## Ppp1r3b Protein phosphatase 1 regulatory subunit 3B, Mus musculus

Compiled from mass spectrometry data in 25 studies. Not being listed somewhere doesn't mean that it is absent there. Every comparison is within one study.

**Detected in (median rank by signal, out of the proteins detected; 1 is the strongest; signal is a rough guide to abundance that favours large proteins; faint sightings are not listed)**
* liver	#3900 of 6800 (18 studies, middle half 3400 to 4400)
* brown adipose tissue	#4100 of 6100 (3 studies, 1400 to 4200)
* kidney	#6600 of 11000 (1 study)

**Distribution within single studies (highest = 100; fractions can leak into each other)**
* liver 100, kidney 49, brain 16

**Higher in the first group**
* DEN-induced tumor vs nontumor tissue of DEN-treated mice — mitochondria isolated from liver of adult C3H/HeJ mice — 2.2x (n=9)
* p62 T352A knock-in vs p62 wild type, both with hepatocyte Atg7 knockout — cytoplasmic fraction of livers from 3-month-old C57BL/6 mice — 4.3x

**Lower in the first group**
* high-fat diet vs normal chow diet — interscapular brown adipose tissue of mice — 2.2x (n=4)
* day 3 vs day 0 of reprogramming, CYLD-deficient — mouse embryonic fibroblasts and early iPSC colonies during reprogramming with Yamanaka factors — 1.8x (n=3)
* Lrrc58 siRNA B vs scramble siRNA — primary hepatocytes isolated from mouse liver, cultured — 1.4x (n=5)
* CDAHFD vs regular chow — liver of mice — 2.3x (n=6)
* CCl4 vs olive oil control — liver of male C57BL/6 mice — 1.3x (n=3)
* hepatocyte Tsc1 knockout with RagA GTP vs wild type — livers of adult female mice after 24 h fasting — 1.4x (n=4)
* hepatocyte-specific Atg7 knockout vs control — cytoplasmic fraction of livers from 3-month-old C57BL/6 mice — 6.9x

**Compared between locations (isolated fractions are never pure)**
* liver vs brain — Mus musculus — 6x higher (n=2)

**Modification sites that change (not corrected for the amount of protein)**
* S260 phosphorylation (Q8C767): insulin (100 nM, 10 min) vs no insulin, in control cells — mouse 3T3-L1 adipocytes differentiated in culture — quantified only in control insulin (n=6)
* S260 phosphorylation (Q8C767): insulin (100 nM, 10 min) vs no insulin, in MPQ-treated cells — mouse 3T3-L1 adipocytes differentiated in culture — quantified only in MPQ insulin (n=4)
* S260 phosphorylation (Q8C767): dexamethasone vs untreated, both insulin-stimulated — mouse 3T3-L1 adipocytes differentiated in culture — 1.9x lower (n=4)
* S260 phosphorylation (Q8C767): antimycin A vs untreated, both insulin-stimulated — mouse 3T3-L1 adipocytes differentiated in culture — 2.1x lower (n=4)